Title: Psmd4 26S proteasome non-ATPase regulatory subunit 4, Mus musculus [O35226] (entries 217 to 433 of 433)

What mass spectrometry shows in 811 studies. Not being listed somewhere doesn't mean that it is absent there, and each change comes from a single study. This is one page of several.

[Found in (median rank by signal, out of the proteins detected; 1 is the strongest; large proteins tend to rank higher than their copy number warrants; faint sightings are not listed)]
* granulosa cells [rank 1000 of 3200 (1 study)]
* thalamus [rank 1700 of 8800 (1 study)]
* brown adipose tissue [rank 1200 of 4500 (10 studies, middle half 950 to 1400)]
* NSC-34 cells [rank 1400 of 6300 (1 study)]
* colonic mucus [rank 710 of 1500 (1 study)]
* visceral adipose tissue [rank 1500 of 6300 (2 studies, 1300 to 1600)]
* Hoxb8-FL cells [rank 940 of 2600 (1 study)]
* retina [rank 1100 of 3800 (14 studies, middle half 1000 to 1200)]
* lung [rank 1300 of 5000 (20 studies, middle half 990 to 1600)]
* bone marrow stromal cells [rank 530 of 800 (1 study)]
* bone marrow neutrophils [rank 1200 of 4000 (3 studies, 900 to 1400)]
* submandibular gland [rank 1200 of 3900 (1 study)]
* glomerulus [rank 1500 of 6100 (3 studies, 1000 to 1600)]
* heart left ventricle [rank 1000 of 2900 (7 studies, 880 to 1500)]
* cecum [rank 1200 of 4200 (1 study)]
* Hoxb8-derived neutrophils [rank 1200 of 3900 (1 study)]
* γδT17 cells [rank 1500 of 6100 (1 study)]
* 8-cell embryo [rank 940 of 2400 (3 studies, 840 to 1100)]
* sciatic nerve [rank 1500 of 6400 (5 studies, 990 to 1600)]
* late 1-cell embryo [rank 1400 of 5200 (2 studies, 1200 to 1600)]
* RIL-175 cells [rank 840 of 1900 (1 study)]
* brain endothelial cells [rank 1400 of 4900 (4 studies, 970 to 1600)]
* late 2-cell embryo [rank 1400 of 5200 (2 studies, 1100 to 1700)]
* liver sinusoidal endothelial cells [rank 1600 of 6500 (1 study)]
* hematopoietic stem cells [rank 770 of 1500 (3 studies, 740 to 1300)]
* adipose tissue [rank 1600 of 6500 (1 study)]
* spinal cord stem cell cultures [rank 1400 of 4900 (1 study)]
* gonadal adipose tissue [rank 1600 of 6400 (1 study)]
* cortical projection neurons [rank 760 of 1400 (1 study)]
* striatum [rank 1500 of 5400 (8 studies, middle half 1400 to 2000)]
* cortex [rank 1200 of 3400 (4 studies, 910 to 4600)]
* synovial fluid [rank 900 of 2000 (1 study)]
* tendon [rank 1200 of 3600 (1 study)]
* hippocampus [rank 1300 of 4100 (40 studies, middle half 1100 to 1600)]
* hypothalamus [rank 1300 of 3900 (9 studies, middle half 1100 to 1300)]
* brain [rank 1400 of 4700 (42 studies, middle half 1000 to 1600)]
* cortico-hippocampal neurons [rank 1300 of 3800 (1 study)]
* ileum [rank 1600 of 6100 (1 study)]
* B cells [rank 1600 of 6000 (3 studies, 1000 to 2200)]
* skin [rank 1100 of 2600 (4 studies, 900 to 1500)]
* Y1 cells [rank 1200 of 3400 (1 study)]
* aortic root [rank 1000 of 2400 (1 study)]
* corpus callosum [rank 1500 of 5100 (2 studies, 1200 to 1900)]
* forepaw [rank 1300 of 3500 (1 study)]
* neural retina [rank 1700 of 6200 (2 studies, 1300 to 2100)]
* kidney [rank 1600 of 5200 (23 studies, middle half 1200 to 1800)]
* stomach [rank 1900 of 7700 (3 studies, 1300 to 2100)]
* alveolar type 2 cells [rank 1300 of 3700 (1 study)]
* primary neurons [rank 2100 of 9200 (1 study)]
* olfactory bulb [rank 1300 of 3600 (3 studies, 840 to 1500)]
* extensor digitorum longus muscle [rank 1300 of 3400 (2 studies, 1100 to 1400)]
* blood plasma [rank 1100 of 2400 (1 study)]
* spinal cord [rank 1300 of 3300 (5 studies, 740 to 1400)]
* glomerular endothelial cells [rank 1400 of 4000 (1 study)]
* intestinal crypts [rank 1400 of 3800 (2 studies, 850 to 1900)]
* kidney (Mus musculus with Mouse kidney parvovirus) [rank 1000 of 2100 (1 study)]
* Th2 cells [rank 1900 of 7200 (2 studies, 850 to 2900)]
* colon epithelium (Mus musculus with Citrobacter rodentium) [rank 1800 of 6300 (1 study)]
* small mesenteric artery [rank 740 of 1100 (1 study)]
* right atrium [rank 1700 of 5500 (2 studies, 930 to 2400)]
* peritoneal mast cells [rank 1500 of 4700 (1 study)]
* gastric epithelial cells [rank 1500 of 4400 (1 study)]
* subcutaneous adipose tissue [rank 1800 of 6200 (2 studies, 1300 to 2300)]
* tibialis anterior muscle [rank 1100 of 2500 (2 studies, 940 to 1300)]
* distal colon [rank 1800 of 6000 (1 study)]
* back skin [rank 1400 of 3600 (1 study)]
* small intestine [rank 1800 of 6000 (2 studies, 1700 to 1800)]
* splenic CD4+ T cells [rank 940 of 1700 (1 study)]
* small intestine epithelium [rank 1500 of 4200 (2 studies, 440 to 2600)]
* proximal colon [rank 1800 of 5900 (1 study)]
* lung neutrophils [rank 1500 of 4000 (2 studies, 800 to 2200)]
* naive CD4+ T cells [rank 1400 of 3500 (4 studies, 960 to 2300)]
* femur [rank 1500 of 3700 (2 studies, 630 to 2300)]
* kidney abscess (Mus musculus with Staphylococcus aureus) [rank 1100 of 2100 (1 study)]
* mesangial cells [rank 1400 of 3500 (1 study)]
* intestinal epithelial cells [rank 2100 of 7300 (1 study)]
* large intestine [rank 2100 of 7300 (1 study)]
* cultured hippocampal neurons [rank 1600 of 4400 (1 study)]
* colon enterocytes [rank 970 of 1500 (1 study)]
* 3T3-L1 adipocytes [rank 1400 of 3000 (1 study)]
* pulmonary artery smooth muscle cells [rank 1200 of 2200 (1 study)]
* diaphragm [rank 2000 of 6100 (1 study)]
* glomeruli [rank 2600 of 9700 (1 study)]
* subcutaneous white adipose tissue [rank 2000 of 6100 (3 studies, 1500 to 2600)]
* colon epithelial cells [rank 1800 of 4700 (5 studies, 980 to 2200)]
* ventral tegmental area [rank 1500 of 3200 (1 study)]
* heart infarct border zone [rank 1400 of 2900 (1 study)]
* forearm bone [rank 2100 of 6400 (1 study)]
* flexor digitorum brevis muscle [rank 1100 of 1700 (1 study)]
* Purkinje cells [rank 1400 of 2600 (1 study)]
* metaphase II oocytes [rank 1100 of 1600 (1 study)]
* urine [rank 1200 of 2000 (1 study)]
* EpH4 cells [rank 1200 of 1800 (1 study)]
* forebrain [rank 1900 of 4700 (2 studies, 1200 to 2600)]
* saliva [rank 1500 of 2700 (1 study)]
* triceps brachii muscle [rank 1300 of 2000 (1 study)]
* calvaria [rank 2000 of 4600 (1 study)]
* bone marrow-derived dendritic cells (Mus musculus with Murine coronavirus) [rank 1500 of 2600 (1 study)]
* pelvis [rank 2400 of 6100 (1 study)]
* oocytes and preimplantation embryos [rank 1600 of 2600 (1 study)]
* midbrain [rank 2200 of 5100 (1 study)]
* cerebrospinal fluid [rank 1700 of 2800 (1 study)]
* nucleus pulposus [rank 2100 of 4300 (1 study)]
* abscess interface (Mus musculus with Staphylococcus aureus) [rank 1500 of 2200 (1 study)]
* medial prefrontal cortex [rank 1700 of 2400 (1 study)]
* mixed forebrain culture [rank 2000 of 3300 (1 study)]
* Th17 cells [rank 2500 of 4600 (2 studies, 810 to 4200)]
* mini-oocytes [rank 2900 of 6000 (1 study)]
* alveolar macrophages [rank 2500 of 4000 (1 study)]
* bone marrow inflammatory monocytes [rank 3500 of 6700 (1 study)]
* mammary xenograft tumor (Homo sapiens with Mus musculus) [rank 5100 of 8100 (1 study)]

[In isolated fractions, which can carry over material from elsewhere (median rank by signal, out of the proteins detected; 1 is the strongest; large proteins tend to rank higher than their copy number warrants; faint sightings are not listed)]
* heart, membranes [rank 64 of 2700 (1 study)]
* C2C12 cells, nucleus [rank 170 of 5800 (1 study)]
* forebrain, ribosome-enriched fraction [rank 99 of 400 (1 study)]
* bone marrow, cytoplasm [rank 480 of 7300 (1 study)]
* macrophages, ribosomes [rank 220 of 1400 (1 study)]
* neocortex, 80S ribosomes [rank 320 of 2200 (1 study)]
* C2C12 cells, cytoplasm [rank 590 of 6900 (1 study)]
* small intestinal epithelial cells, cytosol [rank 520 of 4900 (1 study)]
* cancer-associated fibroblasts, culture medium [rank 440 of 3400 (1 study)]
* embryonic stem cells, cytosol [rank 440 of 3300 (1 study)]
* iKras PDAC cells, OOPS organic phase [rank 390 of 2600 (1 study)]
* embryonic stem cells, ribosome pellet [rank 210 of 730 (1 study)]
* embryonic stem cells, ribosome-associated proteins [rank 210 of 730 (1 study)]
* frontal cortex, synaptosomes [rank 420 of 3000 (1 study)]
* cortical neurons, membranes [rank 370 of 1900 (1 study)]
* liver, post-nuclear supernatant [rank 590 of 3800 (1 study)]
* cerebral cortex, cytosol [rank 910 of 8200 (1 study)]
* J774 macrophages, light membranes [rank 560 of 3100 (1 study)]
* hippocampus, cytosol [rank 900 of 7800 (1 study)]
* hepatic stellate cells, cytosol [rank 580 of 3100 (1 study)]
* primary hepatocytes, culture medium [rank 560 of 2900 (1 study)]
* embryonic fibroblasts, cytoplasm [rank 470 of 2000 (1 study)]
* iKras PDAC cells, RNA-bound proteins (OOPS interface) [rank 540 of 2600 (1 study)]
* mesothelial cells, cytosol [rank 690 of 4200 (1 study)]
* MH-S cells, extracellular vesicles [rank 740 of 4300 (1 study)]
* skeletal muscle, soluble fraction [rank 640 of 3100 (1 study)]
* liver, membranes [rank 700 of 3500 (1 study)]
* astrocytes, culture medium [rank 690 of 3400 (1 study)]
* liver, nuclear extract [rank 1000 of 6500 (1 study)]
* cortical neuron soma, soma [rank 960 of 5800 (1 study)]
* stem cells, chromatin [rank 830 of 4300 (1 study)]
* lung, nuclear extract [rank 1200 of 7400 (1 study)]
* kidney, nuclear extract [rank 1200 of 7200 (1 study)]
* embryonic fibroblasts, membranes [rank 870 of 3700 (1 study)]
* liver, cytoplasm [rank 1200 of 6600 (1 study)]
* gastrocnemius muscle, soluble fraction [rank 960 of 4300 (1 study)]
* retina photoreceptor segments, photoreceptor segments [rank 860 of 3000 (1 study)]
* retina outer nuclear layer, outer nuclear layer [rank 890 of 3200 (1 study)]
* T-cell blasts, exosomes [rank 950 of 3500 (1 study)]
* bone marrow neutrophils, neutrophil extracellular traps [rank 1200 of 4600 (1 study)]
* GT1-7 cells, light organelle pellet [rank 1000 of 3500 (1 study)]
* cortical neuron neurites, neurites [rank 1200 of 4500 (1 study)]
* heart left ventricle, soluble fraction [rank 1400 of 5500 (1 study)]
* retina, membranes [rank 1200 of 4200 (1 study)]
* small intestinal epithelial cells, membranes [rank 1600 of 6400 (1 study)]
* cerebral cortex, synaptosomes [rank 1800 of 8100 (1 study)]
* embryonic stem cells, nucleus [rank 1500 of 5400 (2 studies, 1200 to 1800)]
* bone marrow, membranes [rank 2000 of 8500 (1 study)]
* hippocampus, synaptosomes [rank 2200 of 8100 (1 study)]

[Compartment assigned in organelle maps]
* proteasome [kidney, liver, tibialis anterior muscle]

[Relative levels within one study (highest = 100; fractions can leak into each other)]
* blastocyst 100, morula 41, germinal vesicle oocytes 23, 8-cell embryo 22, down to metaphase II oocytes 16
* thymus 100, spleen 76, lung 28
* liver 100, skeletal muscle 67, heart 60, kidney 57, down to spleen 33
* fractions of neural stem cells: cytosol 100, whole 60, nucleus 18
* fractions of 4T1 cells: 2800 g pellet 100, large extracellular vesicles 40, blebbisomes 36, small extracellular vesicles 20, down to motile vesicles 7

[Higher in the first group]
* anti-IgM + anti-CD40 + IL-4 (40 h) vs naive, in B cells purified from lymph nodes of adult C57BL/6 mice: 1.5x (n=3)
* blastocyst vs full-grown oocyte, in blastocysts from C57BL/6J female x PWK/PhJ male mice, cultured in vitro from 8-cell embryos vs full-grown oocytes of C57BL/6J female mice: 1.9x (n=2)
* 4 weeks high-fat diet then 4 weeks chow vs 8 weeks regular chow, in epididymal visceral white adipose tissue of mice: 1.8x (n=5)
* medium from Atg7 knockout adipocytes vs medium from wild type adipocytes, both on high-fat diet, in medium conditioned for 24 h by gonadal white adipose tissue adipocytes from high-fat-diet-fed mice: 1.5x (n=4)
* heterozygous Chchd10 mutant knock-in vs wild type, in heart tissue of mice: 1.4x (n=4)
* young plasma sEV injection vs PBS injection, in kidney of 21-month-old male C57BL/6J mice: 1.4x (n=4)
* IL-4 vs untreated, in cultured primary mouse mast cells: 1.7x (n=4)
* IgE and IL-4 vs untreated, in cultured primary mouse mast cells: 1.6x (n=4)
* IL-4 and IL-33 vs untreated, in cultured primary mouse mast cells: 1.8x (n=4)
* IgE, IL-4 and IL-33 vs untreated, in cultured primary mouse mast cells: 1.7x (n=4)
* 24 h activation with anti-CD3/CD28 vs resting, young mice, in naive CD4+ T cells purified from spleens of mice: 2.5x (n=3)
* activated (CD11a-positive) vs control (CD11a-negative) CD4+ T cells, in P2rx7 knockout mice, in flow-sorted splenic CD4+ T cells from Plasmodium chabaudi-infected mice at day 6 of infection: 1.5x (n=3)

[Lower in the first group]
* methyl beta-cyclodextrin (6 h) vs vehicle, in membrane fraction of bone marrow cells from INR leukemic mice cultured ex vivo: 1.9x (n=3)
* 10 months vs 1 month old, wild type, in crude synaptic vesicle fraction from brains of mice: 1.8x (n=3)
* CAP1 knockout (Nestin-Cre) vs wild type, in cerebral cortex of E18.5 mouse embryos with floxed Cap1 alleles: 3x (n=4)
* day 4 neutrophils vs day 0 progenitors, control cells, in neutrophils differentiated from mouse Hoxb8 cells for 4 days vs mouse Hoxb8 cell-derived progenitors, before differentiation: 1.5x (n=3)
* day 21 vs day 7 of osteogenic differentiation, in matrix vesicles isolated from extracellular matrix of MC3T3-E1 mouse osteoblast cultures: 2.2x (n=3)
* 4F mini-oocytes (day 21) vs in vivo fully grown oocytes, in oocyte-like cells (mini-oocytes) induced in culture from mouse embryonic stem cells vs fully grown oocytes collected from ovaries of mice: 4.2x (n=3)
* valinomycin with oleic acid vs valinomycin alone, in mouse NIH-3T3 fibroblasts: 1.7x (n=3)
* postnatal day 5 vs day 2, in oocytes isolated from mouse ovaries: 1.6x (n=6)

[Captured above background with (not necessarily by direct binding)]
* anti-EZH2 pull-down vs IgG control, in immunoprecipitates from the cytoplasmic fraction of mouse B16 melanoma cells: 2.5x (n=3)
* anti-mVenus IP of CPEB1-mVenus vs IgG control IP, in immunoprecipitates from mouse C2C12 myoblasts transfected with CPEB1-mVenus: quantified only in WT CPEB1 IP (n=2)
* anti-mVenus IP of CPEB1 (T171A, S177A)-mVenus vs IgG control IP, in immunoprecipitates from mouse C2C12 myoblasts transfected with CPEB1 (T171A, S177A)-mVenus: quantified only in Mutant CPEB1 IP (n=2)
* TBK1 pull-down vs GFP alone, in affinity pull-downs from cultured mouse cells: 2.3x (n=8)
* TUBA4A pull-down vs GFP alone, in affinity pull-downs from cultured mouse cells: 4.3x (n=8)
* AMPK-alpha pull-down vs normal IgG pull-down, after sham injury, in immunoprecipitates from lysed sciatic dorsal root ganglia of adult mice: 8x (n=2)
* FLAG-Eif4a2 PTC pull-down vs empty FLAG vector, in anti-FLAG pull-downs from Eif4a2-knockout mouse embryonic stem cells: 7.9x (n=3)
* EGFP-Fis1 pull-down vs EGFP-OMP25 pull-down, in anti-GFP pull-downs from mouse fibroblasts expressing EGFP-tagged bait: 3.3x (n=3)
* HRP-coated E. coli phagosome labeling vs unlabeled E. coli control, in phagosome lumen proximity-labeling pull-downs from immortalized mouse bone marrow-derived macrophages: quantified only in HRP E. coli (n=3)
* RACK2 pull-down vs beads without RACK2, in pull-downs with avidin beads from mouse liver lysate: 2.1x (n=2)
* wild-type Cplx4 peptide pull-down vs SNARE-binding-deficient mutant Cplx4 peptide pull-down, in Cplx4 peptide affinity purifications from detergent extracts of adult mouse retina: 2.6x (n=6, technical repeats)
* APEX2 labeling vs APEX2-negative control, in streptavidin pull-downs from striatum of adult mice with APEX2 expressed in dopaminergic neurons: quantified only in Str APEX2 (n=4)

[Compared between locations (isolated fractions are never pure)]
* MoVes vs large EVs, in extracellular vesicles from mouse 4T1 breast cancer cells: 5.5x lower (n=3)
* brain capillary fraction vs whole brain lysate, in Mus musculus: 2.6x lower (n=4)
* isolated brain endothelial cells vs full brain tissue, in Mus musculus: 1.7x lower (n=4)
* cerebellum vs hippocampus, males, in Mus musculus synaptic membranes: 1.5x higher (n=4)
* kidney vs liver, ZT10, in Mus musculus nuclear extract: 1.9x lower (n=3)
* pericentric heterochromatin vs whole nuclei, liver, in Mus musculus liver: quantified only in liver nuclei (n=3)
* liver vs brain, in Mus musculus: 1.5x higher (n=2)
* nucleus vs whole cell input, in mouse neural stem cells: 3.4x lower (n=4)
* nucleus vs cytosol, in mouse neural stem cells: 5.6x lower (n=4)
* TIS vs parental cell lysate, in Mus musculus T-cell blasts: 2.3x lower (n=3)
* exosomes vs parental cell lysate, in Mus musculus T-cell blasts: 2x lower (n=3)
* TIS vs parental cell lysate, in Mus musculus T-cell blasts: 3.8x lower (n=3)

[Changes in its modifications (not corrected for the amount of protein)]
* S256 phosphorylation (O35226): JAK2 V617F vs wild-type JAK2, both untreated, in mouse Ba/F3 pro-B cells expressing JAK2: 2.1x higher (n=4)
* S256 phosphorylation (O35226): etoposide (0.5 µM, 4 h) vs untreated, in mouse embryonic stem cells grown in SILAC medium: 1.6x higher (n=2)
* T250 phosphorylation (O35226): insulin stimulation vs no insulin, both untreated, in 3T3-L1 adipocytes differentiated in culture from fibroblasts: 1.6x lower (n=4)
* T250 phosphorylation (O35226): JAK2 V617F vs wild-type JAK2, both untreated, in mouse Ba/F3 pro-B cells expressing JAK2: 1.6x higher (n=4)
* T250 phosphorylation (O35226): ruxolitinib and EPO vs EPO alone, wild-type JAK2, in mouse Ba/F3 pro-B cells expressing JAK2: 1.6x lower (n=4)
* T250 phosphorylation (O35226): 24 h of epiblast-like cell induction vs untreated, in mouse embryonic stem cells (E14TG2a) differentiated towards epiblast-like cells: 4.5x higher (n=4)
* T250 phosphorylation (O35226): 72 h of epiblast-like cell induction vs untreated, in mouse embryonic stem cells (E14TG2a) differentiated towards epiblast-like cells: 3.6x higher (n=4)